Rattus norvegicus Shroom3 – Shroom family member 3

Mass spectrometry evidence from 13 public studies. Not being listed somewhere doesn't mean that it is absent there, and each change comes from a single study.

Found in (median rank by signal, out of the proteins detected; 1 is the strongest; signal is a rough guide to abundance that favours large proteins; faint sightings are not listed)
* spermatids | rank 510 of 4200 (1 study)
* spermatocytes | rank 680 of 4300 (1 study)
* cardiomyocytes | rank 1100 of 4700 (2 studies, 920 to 1200)
* testis | rank 1900 of 5600 (1 study)
* heart | rank 2300 of 6500 (2 studies, 1400 to 3200)
* atrial cardiomyocytes | rank 2000 of 4400 (1 study)
* primitive heart tube | rank 3500 of 7100 (1 study)
* lung | rank 3900 of 7600 (2 studies, 3500 to 4300)
* Sertoli cells | rank 3000 of 4400 (1 study)
* neurointermediate lobe of pituitary | rank 4200 of 7400 (2 studies, 4000 to 4500)
* right atrium | rank 3700 of 5700 (1 study)
* left atrium | rank 3800 of 5600 (1 study)
* heart primordium | rank 4500 of 7200 (1 study)
* INS-1E cells | rank 5500 of 10000 (1 study)

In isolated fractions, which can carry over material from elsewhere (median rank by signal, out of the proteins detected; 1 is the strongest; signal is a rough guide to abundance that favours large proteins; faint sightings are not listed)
* INS-1E cells, nucleus | rank 1500 of 9300 (1 study)

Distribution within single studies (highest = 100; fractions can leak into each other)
* testis 100, kidney 96, lung 33
* fractions of INS-1E cells: nucleus 100, whole 9, cytoplasm 5, membranes 4

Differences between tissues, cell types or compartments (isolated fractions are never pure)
* cytoplasm vs total lysate, in Rattus norvegicus INS-1E cells: 2.7-fold lower (n=3)
* membrane fraction vs total lysate, in Rattus norvegicus INS-1E cells: 2.8-fold lower (n=3)
* nucleus vs total lysate, in Rattus norvegicus INS-1E cells: 11-fold higher (n=3)
* lung vs kidney, in Rattus norvegicus: 3.1-fold lower (n=4)